## Homo sapiens ZBTB43 (Zinc finger and BTB domain-containing protein 43)

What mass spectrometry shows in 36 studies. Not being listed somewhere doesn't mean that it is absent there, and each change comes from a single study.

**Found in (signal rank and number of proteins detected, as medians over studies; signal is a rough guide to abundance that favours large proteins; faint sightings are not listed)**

* sperm; rank 1700 of 3600 (4 studies, 1200 to 3600)
* Merkel cell carcinoma xenograft tumor (Homo sapiens with Mus musculus); rank 3900 of 11000 (1 study)
* SH-SY5Y cells; rank 4600 of 8300 (2 studies, 2900 to 6400)
* cancer cell lines; rank 4600 of 7300 (1 study)
* KM12 cells; rank 4500 of 6700 (1 study)
* induced pluripotent stem cells; rank 5400 of 8500 (2 studies, 4500 to 6300)
* HCT116 cells; rank 6100 of 9700 (2 studies, 5900 to 6300)
* LNCaP cells; rank 5800 of 8800 (1 study)
* HEK293T cells; rank 5900 of 8600 (2 studies, 5300 to 6500)
* NCI-H660 cells; rank 6300 of 9500 (1 study)
* iPSC-derived cardiomyocytes; rank 6900 of 11000 (1 study)
* SK-MEL-28 cells; rank 7300 of 11000 (1 study)

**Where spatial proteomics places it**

* nucleus; NCI-H1568 cells, NCI-H1975 cells, NCI-H2009 cells, NCI-H727 cells, HEK293 cells
* nucleosol; HCC827 cells, MCF7 cells, NCI-H322 cells

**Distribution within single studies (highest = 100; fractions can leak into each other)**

* autonomic ganglia cancer cell lines 100, esophagus cancer cell lines 98, endometrium cancer cell lines 81, urinary tract cancer cells 78, down to kidney cancer cell lines 36
* HCC1187 cells 100, BT-549 cells 89, HCC1937 cells 82, SK-BR-3 cells 78, down to HCC1569 cells 58
* SUM149PT cells 100, BT-20 cells 83, T47D cells 71, HCC1143 cells 66, down to MDA-MB-157 cells 53
* fractions of neural stem cells: nucleus 100, whole 24, cytosol 10

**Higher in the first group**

* influenza A virus infection (18 h) vs mock, in human A549 cells: 1.7-fold (n=3)
* EBV infection (2 days) vs uninfected, in primary B cells isolated from human peripheral blood and cultured: 2.3-fold (n=3)
* EBV infection (4 days) vs uninfected, in primary B cells isolated from human peripheral blood and cultured: 1.7-fold (n=3)
* MLN4924 (2 µM, 24 h) vs DMSO, in human HEK293T cells: 1.6-fold (n=3)
* chronic heat stress 39 °C for 1 day vs 37 °C, wild type, in human HEK293T cells: 2.6-fold (n=3)
* MG132 vs DMSO in complete medium, in human HEK293T cells: 2.3-fold (n=4)
* MLN4924 vs DMSO in complete medium, in human HEK293T cells: 2.6-fold (n=4)
* elesclomol with CuCl2 vs vehicle (DMSO), in human HT-1080 fibrosarcoma cells: 2.2-fold (n=3)
* iPSC 201B7 vs parental dermal fibroblasts, in human induced pluripotent stem cells 201B7 vs human dermal fibroblasts HDF1388 in culture: 2.1-fold (n=3)
* day 7 of differentiation vs day 0 iPSCs, in human Ff-I01 iPSCs differentiated into hepatocyte-like cells in 2D culture: 2.6-fold (n=3)
* day 9 of differentiation vs day 0 iPSCs, in human Ff-I01 iPSCs differentiated into hepatocyte-like cells in 2D culture: 2.4-fold (n=3)
* day 11 of differentiation vs day 0 iPSCs, in human Ff-I01 iPSCs differentiated into hepatocyte-like cells in 2D culture: 2-fold (n=3)
* day 13 of differentiation vs day 0 iPSCs, in human Ff-I01 iPSCs differentiated into hepatocyte-like cells in 2D culture: 1.6-fold (n=3)
* CDS2 knockout vs control sgRNA, in human K562 leukemia cells: 1.7-fold (n=4)
* IFN-γ (48 h) vs no IFN-γ, both with negative control siRNA, in human NCI-H1944 lung adenocarcinoma cells: 1.4-fold (n=3)

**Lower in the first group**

* iPSC-derived endothelial cells (day 21) vs undifferentiated iPSCs, in human iPSC-derived endothelial cells vs human induced pluripotent stem cells: 3.7-fold (n=3)
* day 7 of neuronal differentiation vs undifferentiated iPSCs, in human KOLF2.1J iPSCs differentiated into neurons in culture: 1.7-fold (n=5)
* day 10 of neuronal differentiation vs undifferentiated iPSCs, in human KOLF2.1J iPSCs differentiated into neurons in culture: 3-fold (n=5)
* day 14 of neuronal differentiation vs undifferentiated iPSCs, in human KOLF2.1J iPSCs differentiated into neurons in culture: 3.4-fold (n=5)
* LNCaP prostate cancer cells vs benign RWPE-1 cells, both in MEM, in human LNCaP prostate cancer cells vs human RWPE-1 benign prostate epithelial cells: 2.2-fold (n=3)
* palbociclib (7 days) vs DMSO, in serum-containing medium, in human MDA-MB-231 breast cancer cells: 1.3-fold (n=2)
* palbociclib (7 days) vs DMSO, serum-free medium for the last 24 h, in human MDA-MB-231 breast cancer cells: 1.4-fold (n=3)
* PC3 prostate cancer cells vs benign RWPE-1 cells, both in MEM, in human PC3 prostate cancer cells vs human RWPE-1 benign prostate epithelial cells: 2.9-fold (n=3)
* day 18 vs day 0 of neuronal induction, 3D culture, in human ReNcell neural stem cells differentiated into neurons: 1.4-fold (n=2)

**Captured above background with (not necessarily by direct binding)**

* MBD3-3xFLAG pull-down vs untagged control pull-down, in anti-FLAG pull-downs from nuclear extract of human induced pluripotent stem cells: quantified only in MBD3-FLAG (n=3)
* GFP-PRICKLE1 pull-down vs GFP alone, in anti-GFP pull-downs from human MDA-MB-231 breast cancer cells stably expressing GFP or GFP-PRICKLE1: quantified only in GFP-PRICKLE1 (n=2)

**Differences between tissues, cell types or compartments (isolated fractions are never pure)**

* nucleus vs whole cell input, in human neural stem cells: 4.1-fold higher (n=4)
* nucleus vs cytosol, in human neural stem cells: 8.5-fold higher (n=4)